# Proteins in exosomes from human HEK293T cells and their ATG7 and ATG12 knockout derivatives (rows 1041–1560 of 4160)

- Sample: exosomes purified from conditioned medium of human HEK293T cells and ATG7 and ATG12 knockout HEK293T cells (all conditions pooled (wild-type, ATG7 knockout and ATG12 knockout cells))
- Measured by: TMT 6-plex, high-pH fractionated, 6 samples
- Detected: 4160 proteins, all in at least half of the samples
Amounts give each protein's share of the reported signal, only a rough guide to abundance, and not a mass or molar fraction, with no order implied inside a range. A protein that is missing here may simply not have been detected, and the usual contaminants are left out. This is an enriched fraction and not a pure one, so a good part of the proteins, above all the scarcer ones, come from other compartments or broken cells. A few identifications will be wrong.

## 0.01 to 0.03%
gene_name	protein
ABCB1	ATP-dependent translocase ABCB1
ABI2	Abl interactor 2
ACAT2	Acetyl-CoA acetyltransferase, cytosolic
ACIN1	Apoptotic chromatin condensation inducer in the nucleus
ACOT7	Cytosolic acyl coenzyme A thioester hydrolase
ACTR1A	Alpha-centractin
ADCY3	Adenylate cyclase type 3
ADCY9	Adenylate cyclase type 9
ADD1	Alpha-adducin
ADH5	Alcohol dehydrogenase class-3
ADI1	Acireductone dioxygenase
ADSL	Adenylosuccinate lyase
AGPS	Alkyldihydroxyacetonephosphate synthase, peroxisomal
AIDA	Axin interactor, dorsalization-associated protein
AIMP2	Aminoacyl tRNA synthase complex-interacting multifunctional protein 2
AK1	Adenylate kinase isoenzyme 1
AKT1	RAC-alpha serine/threonine-protein kinase
ALDH16A1	Aldehyde dehydrogenase family 16 member A1
ALDOC	Fructose-bisphosphate aldolase C
ALG5	Dolichyl-phosphate beta-glucosyltransferase
ALPL	Alkaline phosphatase, tissue-nonspecific isozyme
AMPD2	AMP deaminase 2
ANKFY1	Rabankyrin-5
ANO6	Anoctamin-6
AP2A2	AP-2 complex subunit alpha-2
APOE	Apolipoprotein E
APRT	Adenine phosphoribosyltransferase
ARF5	ADP-ribosylation factor 5
ARL15	ADP-ribosylation factor-like protein 15
ARPC1A/ARPC1B	Actin-related protein 2/3 complex subunit 1A
ARPC2	Actin-related protein 2/3 complex subunit 2
ARPC3	Actin-related protein 2/3 complex subunit 3
ARVCF	Splicing regulator ARVCF
ASCC3	Activating signal cointegrator 1 complex subunit 3
ASPH	Aspartyl/asparaginyl beta-hydroxylase
ASS1	Argininosuccinate synthase
ATL2	Atlastin-2
ATP13A1	Endoplasmic reticulum transmembrane helix translocase
ATP13A3	Polyamine-transporting ATPase 13A3
ATP5F1A	ATP synthase F(1) complex subunit alpha, mitochondrial
ATP6AP2	Renin receptor
ATP6V0A2	V-type proton ATPase 116 kDa subunit a 2
ATP6V1B2	V-type proton ATPase subunit B, brain isoform
ATP6V1C1	V-type proton ATPase subunit C 1
ATP6V1G1	V-type proton ATPase subunit G 1
B2M	Beta-2-microglobulin
B3GAT3	Galactosylgalactosylxylosylprotein 3-beta-glucuronosyltransferase 3
BAZ1B	Tyrosine-protein kinase BAZ1B
BCAM	Basal cell adhesion molecule
BCAS2	Pre-mRNA-splicing factor SPF27
BCL2L12	Bcl-2-like protein 12
BMPR2	Bone morphogenetic protein receptor type-2
BNIP1	Vesicle transport protein SEC20
BOLA2	BolA-like protein 2
BPNT1	3'(2'),5'-bisphosphate nucleotidase 1
BPNT2	Golgi-resident adenosine 3',5'-bisphosphate 3'-phosphatase
BRK1	Protein BRICK1
BTF3	Transcription factor BTF3
BZW1	eIF5-mimic protein 2
C2CD5	C2 domain-containing protein 5
CAB39	Calcium-binding protein 39
CACHD1	VWFA and cache domain-containing protein 1
CAMK2D	Calcium/calmodulin-dependent protein kinase type II subunit delta
CAPN2	Calpain-2 catalytic subunit
CAPN5	Calpain-5
CAT	Catalase
CBS	Cystathionine beta-synthase
CBX3	Chromobox protein homolog 3
CCDC124	Coiled-coil domain-containing protein 124
CD109	CD109 antigen
CD99	CD99 antigen
CD99L2	CD99 antigen-like protein 2
CDC40	Pre-mRNA-processing factor 17
CDCA3	Cell division cycle-associated protein 3
CDK16	Cyclin-dependent kinase 16
CDK5	Cyclin-dependent kinase 5
CEP131	Centrosomal protein of 131 kDa
CETN2	Centrin-2
CHD4/CHD5	Chromodomain-helicase-DNA-binding protein 4
CHID1	Chitinase domain-containing protein 1
CHMP4A	Charged multivesicular body protein 4a
CHMP6	Charged multivesicular body protein 6
CHP1	Calcineurin B homologous protein 1
CHPF	Chondroitin sulfate synthase 2
CHTOP	Chromatin target of PRMT1 protein
CISD2	CDGSH iron-sulfur domain-containing protein 2
CKMT1A	Creatine kinase U-type, mitochondrial
CLDND1	Claudin domain-containing protein 1
CNDP2	Cytosolic non-specific dipeptidase
CNN3	Calponin-3
CNPY2	Protein canopy homolog 2
COL4A6	Collagen alpha-6(IV) chain
COL6A3	Collagen alpha-3(VI) chain
COMT	Catechol O-methyltransferase
COPB1	Coatomer subunit beta
COPS4	COP9 signalosome complex subunit 4
CORO1A	Coronin-1A
COTL1	Coactosin-like protein
CRK	Adapter molecule crk
CRKL	Crk-like protein
CSNK1A1	Casein kinase I isoform alpha
CSNK1E	Casein kinase I isoform epsilon
CSNK2A2	Casein kinase II subunit alpha'
CTNNAL1	Alpha-catulin
CTSD	Cathepsin D
CYB5R3	NADH-cytochrome b5 reductase 3
CYP51A1	Lanosterol 14-alpha demethylase
DAG1	Dystroglycan 1
DBN1	Drebrin
DCBLD1	Discoidin, CUB and LCCL domain-containing protein 1
DCTPP1	dCTP pyrophosphatase 1
DDAH2	Putative hydrolase DDAH2
DDB1	DNA damage-binding protein 1
DDI2	Protein DDI1 homolog 2
DDOST	Dolichyl-diphosphooligosaccharide--protein glycosyltransferase 48 kDa subunit
DDX10	Probable ATP-dependent RNA helicase DDX10
DDX24	ATP-dependent RNA helicase DDX24
DDX39B	Spliceosome RNA helicase DDX39B
DDX50	ATP-dependent RNA helicase DDX50
DDX54	ATP-dependent RNA helicase DDX54
DENR	Density-regulated protein
DHCR24	Delta(24)-sterol reductase
DIP2A	Disco-interacting protein 2 homolog A
DIRAS1	GTP-binding protein Di-Ras1
DNAJC13	DnaJ homolog subfamily C member 13
DNM1L	Dynamin-1-like protein
DOCK1	Dedicator of cytokinesis protein 1
DOCK7	Dedicator of cytokinesis protein 7
DPM1	Dolichol-phosphate mannosyltransferase subunit 1
DPP3	Dipeptidyl peptidase 3
DPYSL2	Dihydropyrimidinase-related protein 2
DPYSL5	Dihydropyrimidinase-related protein 5
DRG1	Developmentally-regulated GTP-binding protein 1
DTYMK	Thymidylate kinase
DYNC1I2	Cytoplasmic dynein 1 intermediate chain 2
DYNC1LI1	Cytoplasmic dynein 1 light intermediate chain 1
DYNLL1	Dynein light chain 1, cytoplasmic
EBNA1BP2	Probable rRNA-processing protein EBP2
ECI2	Enoyl-CoA delta isomerase 2
EDF1	Endothelial differentiation-related factor 1
EFNB3	Ephrin-B3
EFR3B	Protein EFR3 homolog B
EIF1AX/EIF1AY	Eukaryotic translation initiation factor 1A, X-chromosomal
EIF2A	Eukaryotic translation initiation factor 2A
EIF3G	Eukaryotic translation initiation factor 3 subunit G
EIF4A3	Eukaryotic initiation factor 4A-III
EIF5	Eukaryotic translation initiation factor 5
EIF5B	Eukaryotic translation initiation factor 5B
ELAVL1	ELAV-like protein 1
ELOB	Elongin-B
EMB	Embigin
EMC2	ER membrane protein complex subunit 2
EML2	Echinoderm microtubule-associated protein-like 2
ENSA	Alpha-endosulfine
EPB41L1	Band 4.1-like protein 1
EPHA4	Ephrin type-A receptor 4
EPHX1	Epoxide hydrolase 1
EPS15L1	Epidermal growth factor receptor substrate 15-like 1
ERGIC3	Endoplasmic reticulum-Golgi intermediate compartment protein 3
ESYT2	Extended synaptotagmin-2
ETF1	Eukaryotic peptide chain release factor subunit 1
EXOC1	Exocyst complex component 1
EXOC3	Exocyst complex component 3
EXOSC10	Exosome complex component 10
FAM234A	Protein FAM234A
FAS	Tumor necrosis factor receptor superfamily member 6
FBL	rRNA 2'-O-methyltransferase fibrillarin
FBLN1	Fibulin-1
FCHO2	F-BAR domain only protein 2
FERMT3	Fermitin family homolog 3
FGFRL1	Fibroblast growth factor receptor-like 1
FH	Fumarate hydratase, mitochondrial
FKBP1A	Peptidyl-prolyl cis-trans isomerase FKBP1A
FKBP3	Peptidyl-prolyl cis-trans isomerase FKBP3
FKBP5	Peptidyl-prolyl cis-trans isomerase FKBP5
FLNC	Filamin-C
FLVCR1	Choline/ethanolamine transporter FLVCR1
FNBP1	Formin-binding protein 1
FRS2	Fibroblast growth factor receptor substrate 2
FRYL	Protein furry homolog-like
FTSJ3	pre-rRNA 2'-O-ribose RNA methyltransferase FTSJ3
FYTTD1	UAP56-interacting factor
G3BP1	Ras GTPase-activating protein-binding protein 1
GAK	Cyclin-G-associated kinase
GALNT1	Polypeptide N-acetylgalactosaminyltransferase 1
GAPVD1	GTPase-activating protein and VPS9 domain-containing protein 1
GAS1	Growth arrest-specific protein 1
GCN1	Stalled ribosome sensor GCN1
GDI1	Rab GDP dissociation inhibitor alpha
GEMIN2	Gem-associated protein 2
GEMIN4	Gem-associated protein 4
GEMIN5	Gem-associated protein 5
GFPT1	Glutamine--fructose-6-phosphate aminotransferase [isomerizing] 1
GGCT	Gamma-glutamylcyclotransferase
GLUL	Glutamine synthetase
GMPS	GMP synthase [glutamine-hydrolyzing]
GNG12	Guanine nucleotide-binding protein G(I)/G(S)/G(O) subunit gamma-12
GNG5	Guanine nucleotide-binding protein G(I)/G(S)/G(O) subunit gamma-5
GNL2	Nucleolar GTP-binding protein 2
GOLGA5	Golgin subfamily A member 5
GOLGA7	Golgin subfamily A member 7
GOSR1	Golgi SNAP receptor complex member 1
GSTO1	Glutathione S-transferase omega-1
GYS1	Glycogen [starch] synthase, muscle
H1-10	Histone H1.10
H3-3A	Histone H3.3
H3-7	Histone H3-7
HACD3	Very-long-chain (3R)-3-hydroxyacyl-CoA dehydratase 3
HEBP1	Heme-binding protein 1
HINT1	Adenosine 5'-monophosphoramidase HINT1
HNRNPA0	Heterogeneous nuclear ribonucleoprotein A0
HNRNPF	Heterogeneous nuclear ribonucleoprotein F
HNRNPL	Heterogeneous nuclear ribonucleoprotein L
HS6ST2	Heparan-sulfate 6-O-sulfotransferase 2
HSD17B12	Very-long-chain 3-oxoacyl-CoA reductase
HSPA6	Heat shock 70 kDa protein 6
HYCC1	Hyccin
IGFBP2	Insulin-like growth factor-binding protein 2
IGFBP5	Insulin-like growth factor-binding protein 5
IQGAP2	Ras GTPase-activating-like protein IQGAP2
ITGA8	Integrin alpha-8
ITM2C	Integral membrane protein 2C
JPT2	Jupiter microtubule associated homolog 2
KARS1	Lysine--tRNA ligase
KCTD12	BTB/POZ domain-containing protein KCTD12
KIAA0319L	Dyslexia-associated protein KIAA0319-like protein
KIF20A	Kinesin-like protein KIF20A
KIF7	Kinesin-like protein KIF7
KLC2	Kinesin light chain 2
KLRG2	Killer cell lectin-like receptor subfamily G member 2
KPNA2	Importin subunit alpha-1
LAMA3	Laminin subunit alpha-3
LAMP2	Lysosome-associated membrane glycoprotein 2
LASP1	LIM and SH3 domain protein 1
LDLR	Low-density lipoprotein receptor
LIN7A	Protein lin-7 homolog A
LMNB1	Lamin-B1
LNPK	Endoplasmic reticulum junction formation protein lunapark
LRPAP1	Alpha-2-macroglobulin receptor-associated protein
LRRC40	Leucine-rich repeat-containing protein 40
LRRC47	Leucine-rich repeat-containing protein 47
LUC7L3	Luc7-like protein 3
MAGED2	Melanoma-associated antigen D2
MAN1A1	Mannosyl-oligosaccharide 1,2-alpha-mannosidase IA
MANF	Mesencephalic astrocyte-derived neurotrophic factor
MAP7D1	MAP7 domain-containing protein 1
MAPRE2	Microtubule-associated protein RP/EB family member 2
MARK3	MAP/microtubule affinity-regulating kinase 3
MASP1	Mannan-binding lectin serine protease 1
MAT2A	S-adenosylmethionine synthase isoform type-2
MCM3	DNA replication licensing factor MCM3
MCM5	DNA replication licensing factor MCM5
MDN1	Midasin
MELTF	Melanotransferrin
MEP1A	Meprin A subunit alpha
MFAP3	Microfibril-associated glycoprotein 3
MGRN1	E3 ubiquitin-protein ligase MGRN1
MIA3	Transport and Golgi organization protein 1 homolog
MIB1	E3 ubiquitin-protein ligase MIB1
MICA	MHC class I polypeptide-related sequence A
MICAL3	[F-actin]-monooxygenase MICAL3
MID1	E3 ubiquitin-protein ligase Midline-1
MIF	Macrophage migration inhibitory factor
MOB1A	MOB kinase activator 1A
MOV10	Helicase MOV-10
MRC2	C-type mannose receptor 2
MSH2	DNA mismatch repair protein Msh2
MTDH	Protein LYRIC
MTPN	Myotrophin
MYBBP1A	Myb-binding protein 1A
MYDGF	Myeloid-derived growth factor
MYL12A/MYL12B/MYL9	Myosin regulatory light chain 12A
MYO1E	Unconventional myosin-Ie
MYO6	Unconventional myosin-VI
NACA	Nascent polypeptide-associated complex subunit alpha
NAMPT	Nicotinamide phosphoribosyltransferase
NAPG	Gamma-soluble NSF attachment protein
NASP	Nuclear autoantigenic sperm protein
NAT10	RNA cytidine acetyltransferase
NCK1	SH2/SH3 adapter protein NCK1
NCSTN	Nicastrin
NEDD4	E3 ubiquitin-protein ligase NEDD4
NEDD8	Ubiquitin-like protein NEDD8
NHP2	H/ACA ribonucleoprotein complex subunit 2
NONO	Non-POU domain-containing octamer-binding protein
NOS1AP	Carboxyl-terminal PDZ ligand of neuronal nitric oxide synthase protein
NRN1	Neuritin
NSUN2	RNA cytosine C(5)-methyltransferase NSUN2
NTN1	Netrin-1
NUTF2	Nuclear transport factor 2
OCRL	Inositol polyphosphate 5-phosphatase OCRL
OGN	Mimecan
OSBPL8	Oxysterol-binding protein-related protein 8
OTUB1	Ubiquitin thioesterase OTUB1
P3H1	Prolyl 3-hydroxylase 1
P4HA1	Prolyl 4-hydroxylase subunit alpha-1
PABPC4	Polyadenylate-binding protein 4
PAK2	Serine/threonine-protein kinase PAK 2
PAK4	Serine/threonine-protein kinase PAK 4
PARP2	Poly [ADP-ribose] polymerase 2
PDAP1	28 kDa heat- and acid-stable phosphoprotein
PDCD11	Protein RRP5 homolog
PDLIM1	PDZ and LIM domain protein 1
PEF1	Peflin
PELI2	E3 ubiquitin-protein ligase pellino homolog 2
PEX14	Peroxisomal membrane protein PEX14
PFKL	ATP-dependent 6-phosphofructokinase, liver type
PFKM	ATP-dependent 6-phosphofructokinase, muscle type
PGLS	6-phosphogluconolactonase
PGM1	Phosphoglucomutase-1
PGRMC2	Membrane-associated progesterone receptor component 2
PHB1	Prohibitin 1
PHB2	Prohibitin-2
PHF5A	PHD finger-like domain-containing protein 5A
PICALM	Phosphatidylinositol-binding clathrin assembly protein
PIN4	Peptidyl-prolyl cis-trans isomerase NIMA-interacting 4
PKN1	Serine/threonine-protein kinase N1
PKP4	Plakophilin-4
PLAT	Tissue-type plasminogen activator
PLCD3	1-phosphatidylinositol 4,5-bisphosphate phosphodiesterase delta-3
PLEKHO1	Pleckstrin homology domain-containing family O member 1
PLK1	Serine/threonine-protein kinase PLK1
PLOD1	Procollagen-lysine,2-oxoglutarate 5-dioxygenase 1
PLRG1	Pleiotropic regulator 1
PNN	Pinin
POLR2B	DNA-directed RNA polymerase II subunit RPB2
PPFIBP1	Liprin-beta-1
PPID	Peptidyl-prolyl cis-trans isomerase D
PPIG	Peptidyl-prolyl cis-trans isomerase G
PPP1R12A	Protein phosphatase 1 regulatory subunit 12A
PRDX5	Peroxiredoxin-5, mitochondrial
PRKAA1	5'-AMP-activated protein kinase catalytic subunit alpha-1
PRKCD	Protein kinase C delta type
PRMT5	Protein arginine N-methyltransferase 5
PRPF40A	Pre-mRNA-processing factor 40 homolog A
PRPS1	Ribose-phosphate pyrophosphokinase 1
PRSS23	Serine protease 23
PSD3	PH and SEC7 domain-containing protein 3
PSIP1	PC4 and SFRS1-interacting protein
PSMA2	Proteasome subunit alpha type-2
PSMA3	Proteasome subunit alpha type-3
PSMA4	Proteasome subunit alpha type-4
PSMB1	Proteasome subunit beta type-1
PSMB6	Proteasome subunit beta type-6
PSMD12	26S proteasome non-ATPase regulatory subunit 12
PSMD13	26S proteasome non-ATPase regulatory subunit 13
PSMD6	26S proteasome non-ATPase regulatory subunit 6
PSME3	Proteasome activator complex subunit 3
PTGES3	Prostaglandin E synthase 3
PTMA	Prothymosin alpha
PTPN1	Tyrosine-protein phosphatase non-receptor type 1
PTPN23	Tyrosine-protein phosphatase non-receptor type 23
PTPRA	Receptor-type tyrosine-protein phosphatase alpha
PTTG1IP	Pituitary tumor-transforming gene 1 protein-interacting protein
PUF60	Poly(U)-binding-splicing factor PUF60
PURA	Transcriptional activator protein Pur-alpha
PVR	Poliovirus receptor
RAB31	Ras-related protein Rab-31
RAB3D	Ras-related protein Rab-3D
RAB5A	Ras-related protein Rab-5A
RAB5B	Ras-related protein Rab-5B
RAB9A	Ras-related protein Rab-9A
RAC3	Ras-related C3 botulinum toxin substrate 3
RAD50	DNA repair protein RAD50
RAE1	mRNA export factor RAE1
RAI14	Ankycorbin
RASA3	Ras GTPase-activating protein 3
RASAL2	Ras GTPase-activating protein nGAP
RBM22	Pre-mRNA-splicing factor RBM22
RECK	Reversion-inducing cysteine-rich protein with Kazal motifs
RELL1	RELT-like protein 1
RFC3	Replication factor C subunit 3
RHBDF2	Inactive rhomboid protein 2
RHEB	GTP-binding protein Rheb
RHOB	Rho-related GTP-binding protein RhoB
RIPOR1	Rho family-interacting cell polarization regulator 1
RNPEP	Aminopeptidase B
RNPS1	RNA-binding protein with serine-rich domain 1
ROR2	Tyrosine-protein kinase transmembrane receptor ROR2
RPL37	Large ribosomal subunit protein eL37
RPL37A	Large ribosomal subunit protein eL43
RPN2	Dolichyl-diphosphooligosaccharide--protein glycosyltransferase subunit 2
RPS29	Small ribosomal subunit protein uS14
RRP12	RRP12-like protein
RSU1	Ras suppressor protein 1
RTN4RL2	Reticulon-4 receptor-like 2
S100A10	Protein S100-A10
SAP18	Histone deacetylase complex subunit SAP18
SCP2	Sterol carrier protein 2
SDC2	Syndecan-2
SDC4	Syndecan-4
SDK1	Protein sidekick-1
SEC31A	Protein transport protein Sec31A
SEC62	Translocation protein SEC62
SENP3	Sentrin-specific protease 3
SERPINH1	Serpin H1
SET/SETSIP	Protein SET
SF3A1	Splicing factor 3A subunit 1
SF3B6	Splicing factor 3B subunit 6
SFRP1	Secreted frizzled-related protein 1
SH3BP4	SH3 domain-binding protein 4
SH3GLB1	Endophilin-B1
SLC19A1	Reduced folate transporter
SLC1A3	Excitatory amino acid transporter 1
SLC27A4	Long-chain fatty acid transport protein 4
SLC29A1	Equilibrative nucleoside transporter 1
SLC2A1	Solute carrier family 2, facilitated glucose transporter member 1
SLC30A1	Proton-coupled zinc antiporter SLC30A1
SLC38A2	Sodium-coupled neutral amino acid symporter 2
SLC39A14	Metal cation symporter ZIP14
SLC44A2	Choline transporter-like protein 2
SLC4A2	Anion exchange protein 2
SLC5A3	Sodium/myo-inositol cotransporter
SLC5A6	Sodium-dependent multivitamin transporter
SLC6A8	Sodium- and chloride-dependent creatine transporter 1
SLC7A1	High affinity cationic amino acid transporter 1
SLC9A1	Sodium/hydrogen exchanger 1
SMAD5	Mothers against decapentaplegic homolog 5
SMN1	Survival motor neuron protein
SMPDL3B	Acid sphingomyelinase-like phosphodiesterase 3b
SNRNP40	U5 small nuclear ribonucleoprotein 40 kDa protein
SNRPA1	U2 small nuclear ribonucleoprotein A'
SNRPD3	Small nuclear ribonucleoprotein Sm D3
SNTB1	Beta-1-syntrophin
SNU13	NHP2-like protein 1
SNX27	Sorting nexin-27
SNX6	Sorting nexin-6
SNX9	Sorting nexin-9
SOAT1	Sterol O-acyltransferase 1
SORD	Sorbitol dehydrogenase
SPAG9	C-Jun-amino-terminal kinase-interacting protein 4
SPATS2L	SPATS2-like protein
SPCS2	Signal peptidase complex subunit 2
SPTLC1	Serine palmitoyltransferase 1
SQLE	Squalene monooxygenase
SRM	Spermidine synthase
SRP14	Signal recognition particle 14 kDa protein
SRP9	Signal recognition particle 9 kDa protein
SRPRA	Signal recognition particle receptor subunit alpha
SRSF10	Serine/arginine-rich splicing factor 10
SRSF3	Serine/arginine-rich splicing factor 3
SRSF7	Serine/arginine-rich splicing factor 7
SSB	Lupus La protein
SSBP1	Single-stranded DNA-binding protein, mitochondrial
SSR4	Translocon-associated protein subunit delta
STAU1	Double-stranded RNA-binding protein Staufen homolog 1
STEAP3	Metalloreductase STEAP3
STIM1	Stromal interaction molecule 1
STK24	Serine/threonine-protein kinase 24
STX5	Syntaxin-5
STX6	Syntaxin-6
STX8	Syntaxin-8
SUGT1	Protein SGT1 homolog
SUSD5	Sushi domain-containing protein 5
SVIP	Small VCP/p97-interacting protein
SYAP1	Synapse-associated protein 1
TALDO1	Transaldolase
TAOK2	Serine/threonine-protein kinase TAO2
TAOK3	Serine/threonine-protein kinase TAO3
TAX1BP1	Tax1-binding protein 1
TBC1D10A	TBC1 domain family member 10A
TBL2	Transducin beta-like protein 2
TEX10	Testis-expressed protein 10
TFG	Protein TFG
TGOLN2	Trans-Golgi network integral membrane protein 2
THOC6	THO complex subunit 6
THOP1	Thimet oligopeptidase
TIPRL	TIP41-like protein
TMA7	Translation machinery-associated protein 7
TMED2	Transmembrane emp24 domain-containing protein 2
TMED5	Transmembrane emp24 domain-containing protein 5
TMEFF1	Tomoregulin-1
TMEM237	Transmembrane protein 237
TMSB10	Thymosin beta-10
TMSB4X	Thymosin beta-4
TOM1L1	TOM1-like protein 1
TOMM34	Mitochondrial import receptor subunit TOM34
TOMM70	Mitochondrial import receptor subunit TOM70
TOP2B	DNA topoisomerase 2-beta
TP53	Cellular tumor antigen p53
TPD52L2	Tumor protein D54
TRIP10	Cdc42-interacting protein 4
TSPAN15	Tetraspanin-15
TSPAN9	Tetraspanin-9
TSR1	Pre-rRNA-processing protein TSR1 homolog
TTC1	Tetratricopeptide repeat protein 1
TUBB2B	Tubulin beta-2B chain
TUBG1/TUBG2	Tubulin gamma-1 chain
U2AF1/U2AF1L4	Splicing factor U2AF 35 kDa subunit
U2AF2	Splicing factor U2AF 65 kDa subunit
UBE2D3	Ubiquitin-conjugating enzyme E2 D3
UBE2L3/UBE2L5	Ubiquitin-conjugating enzyme E2 L3
UBE2M	NEDD8-conjugating enzyme Ubc12
UBE2O	(E3-independent) E2 ubiquitin-conjugating enzyme
UBE2V1	Ubiquitin-conjugating enzyme E2 variant 1
UCHL3	Ubiquitin carboxyl-terminal hydrolase isozyme L3
UGDH	UDP-glucose 6-dehydrogenase
UGGT1	UDP-glucose:glycoprotein glucosyltransferase 1
UGP2	UTP--glucose-1-phosphate uridylyltransferase
UMPS	Uridine 5'-monophosphate synthase
UNC45A	Protein unc-45 homolog A
UNC5B	Netrin receptor UNC5B
UPF3B	Regulator of nonsense transcripts 3B
USO1	General vesicular transport factor p115
USP5	Ubiquitin carboxyl-terminal hydrolase 5
USP6NL	USP6 N-terminal-like protein
USP8	Ubiquitin carboxyl-terminal hydrolase 8
VANGL1	Vang-like protein 1
VANGL2	Vang-like protein 2
VARS1	Valine--tRNA ligase
VPS36	Vacuolar protein-sorting-associated protein 36
VPS37D	Vacuolar protein sorting-associated protein 37D
WARS1	Tryptophan--tRNA ligase, cytoplasmic
WASF2	Actin-binding protein WASF2
WIPF2	WAS/WASL-interacting protein family member 2
XAB2	Pre-mRNA-splicing factor SYF1
XRN2	5'-3' exoribonuclease 2
ZMPSTE24	CAAX prenyl protease 1 homolog
ZNF326	DBIRD complex subunit ZNF326
ZYX	Zyxin